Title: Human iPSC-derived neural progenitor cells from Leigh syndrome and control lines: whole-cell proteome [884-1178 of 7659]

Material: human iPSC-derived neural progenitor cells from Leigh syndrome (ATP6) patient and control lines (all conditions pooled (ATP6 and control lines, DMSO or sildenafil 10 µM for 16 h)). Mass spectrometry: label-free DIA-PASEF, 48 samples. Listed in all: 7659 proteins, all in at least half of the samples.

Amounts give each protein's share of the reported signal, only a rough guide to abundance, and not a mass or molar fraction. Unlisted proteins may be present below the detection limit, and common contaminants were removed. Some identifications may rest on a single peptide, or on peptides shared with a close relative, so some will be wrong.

Gene	Share (%)
CLNS1A	0.025
PSMB2	0.025
FDXR	0.025
MCM3	0.025
SUMO1	0.025
SART3	0.025
RANGAP1	0.025
RANBP3	0.025
ZMYM2	0.025
CHORDC1	0.025
RAB14	0.025
ECI2	0.024
GAR1	0.024
HCFC1	0.024
CTNNBL1	0.024
RAE1	0.024
SEC24C	0.024
SFT2D3	0.024
ALPL	0.024
AGK	0.024
COPS4	0.024
MCFD2	0.024
SPTBN1	0.024
GNB1	0.024
CPSF7	0.024
EML4	0.024
SCO1	0.024
EXOSC3	0.024
PSMD6	0.024
GRB2	0.024
CORO1B	0.024
CUTA	0.024
DCX	0.024
SPCS1	0.024
DCTN2	0.024
NSDHL	0.024
SMS	0.024
CSNK2B	0.024
ENAH	0.024
TRIR	0.024
DLAT	0.024
CSTF3	0.024
ARHGDIA	0.024
SRI	0.024
POLR2A	0.024
PSME1	0.023
AGRN	0.023
RRP9	0.023
PCYOX1	0.023
PYGB	0.023
AHSA1	0.023
RPL37A	0.023
ARPC2	0.023
NPEPPS	0.023
CRIP2	0.023
AP1M1	0.023
NSFL1C	0.023
WBP11	0.023
SH3BGRL	0.023
GATAD2A	0.023
DDX23	0.023
SORD	0.023
DBNL	0.023
ADAR	0.023
YTHDF2	0.023
NDUFS1	0.023
EML6	0.023
ERLIN2	0.023
QDPR	0.023
IGF2R	0.023
SRPRB	0.023
USP10	0.023
HSPA4L	0.023
SF3B4	0.023
PRCP	0.023
NDUFA8	0.023
CHCHD2	0.023
MARS1	0.023
HK1	0.023
COPA	0.023
NAT10	0.023
ACP1	0.023
DHFR	0.022
TRMT10C	0.022
OGA	0.022
DNAJC9	0.022
SH3PXD2B	0.022
LIG3	0.022
PFDN1	0.022
MSH2	0.022
XRN2	0.022
NUP98	0.022
USP7	0.022
ALDH6A1	0.022
LTA4H	0.022
ELOC	0.022
COPB1	0.022
DDX50	0.022
MRPL20	0.022
SLC25A13	0.022
DNAJA2	0.022
PRPF4	0.022
ZNF326	0.022
NAPG	0.022
BDH2	0.022
CYCS	0.022
RP2	0.022
MRPL49	0.022
SEPHS1	0.022
AK2	0.022
UQCRC2	0.022
PHYHIP	0.022
ARPC5	0.022
EIF3J	0.022
SNX2	0.022
MRPS27	0.022
KPNA3	0.022
DYNLL2	0.022
ACAT1	0.022
MRPL15	0.022
APMAP	0.022
DYNC1I2	0.022
CCDC71	0.022
PSMB4	0.022
SUCLA2	0.022
PTTG1IP	0.022
ANXA6	0.022
RBBP7	0.022
NUP54	0.022
AARS1	0.022
HSD17B10	0.022
DDX42	0.022
PPP1CA	0.022
GNL3	0.022
DYNLL1	0.022
LAMP1	0.022
QKI	0.021
COX6B1	0.021
PSMD4	0.021
RBM26	0.021
TARS1	0.021
EIF3L	0.021
PSMD9	0.021
SEC31A	0.021
MAPK1	0.021
MRPL12	0.021
PRPSAP2	0.021
NXF1	0.021
NUP214	0.021
MAP2K6	0.021
PRPF4B	0.021
LRIG1	0.021
SEC61G	0.021
DLG3	0.021
PEA15	0.021
NAPA	0.021
MRPL1	0.021
TYMS	0.021
TMED5	0.021
COPG2	0.021
SART1	0.021
XAB2	0.021
SYNE1	0.021
UGDH	0.021
DYNC1LI1	0.021
CHERP	0.021
TOP2B	0.021
SON	0.021
FIP1L1	0.021
SPTLC1	0.021
RAD21	0.021
EMD	0.021
PGRMC2	0.021
GSR	0.021
MLEC	0.021
PLAA	0.021
GNG5	0.021
XPC	0.02
SEC61B	0.02
HACD3	0.02
PSMD14	0.02
RAP1B	0.02
UHRF1	0.02
BRIX1	0.02
FUBP3	0.02
METAP1	0.02
TUBA4B	0.02
VPS35	0.02
EDC4	0.02
ACAA2	0.02
ADNP	0.02
MBD3	0.02
HIBCH	0.02
ALDH1B1	0.02
HSD17B12	0.02
CTPS1	0.02
PPP1CB	0.02
PLIN3	0.02
PEX14	0.02
LSS	0.02
TMED9	0.02
SLTM	0.02
NDUFA9	0.02
SCFD1	0.02
NDUFS5	0.02
WDR61	0.02
NDUFS2	0.02
CNPY2	0.02
TBL1XR1	0.02
ARPC4	0.02
NDUFV1	0.02
LAMTOR3	0.02
CCAR1	0.02
ARID1A	0.02
CYB5A	0.02
GTPBP4	0.02
ANXA7	0.02
FTH1	0.02
KTN1	0.02
MYBBP1A	0.02
GNAI2	0.02
YTHDC1	0.02
RRP1B	0.02
NAA50	0.02
NXN	0.02
ALDH9A1	0.02
SRP72	0.02
EZR	0.02
PMPCA	0.02
ITPA	0.02
TNFRSF10B	0.02
COPE	0.019
TADA2A	0.019
DPP3	0.019
BCAS2	0.019
CTTN	0.019
CTBP1	0.019
ERLIN1	0.019
DHX30	0.019
NSD2	0.019
DARS1	0.019
PDCD11	0.019
TIMM10	0.019
MSH6	0.019
COPB2	0.019
GNPDA1	0.019
LARP1	0.019
DYNLRB1	0.019
NUP50	0.019
NDUFAF2	0.019
TXNL1	0.019
SLC25A1	0.019
MTX2	0.019
PTRHD1	0.019
PSPH	0.019
PDCD5	0.019
THUMPD1	0.019
RAB18	0.019
FABP7	0.019
COPS3	0.019
ADSS2	0.019
RTN4	0.019
WDR12	0.019
TSFM	0.019
EIF2S1	0.019
PCBP4	0.019
LSM6	0.019
XRCC1	0.019
AP3D1	0.019
ZRANB2	0.019
YLPM1	0.019
TPP2	0.019
PSMB7	0.019
UPF1	0.018
NUP85	0.018
BCAT1	0.018
CYB5R3	0.018
MRPL11	0.018
ZNF512	0.018
TRIAP1	0.018
CSNK2A2	0.018
SALL2	0.018
ATXN2L	0.018
G6PD	0.018
TM9SF3	0.018
PPIH	0.018
AP2A1	0.018
SMAD4	0.018
CAMK2D	0.018
TAF15	0.018
GRPEL1	0.018
MRPL22	0.018
PSMB3	0.018
ENSA	0.018
PLPBP	0.018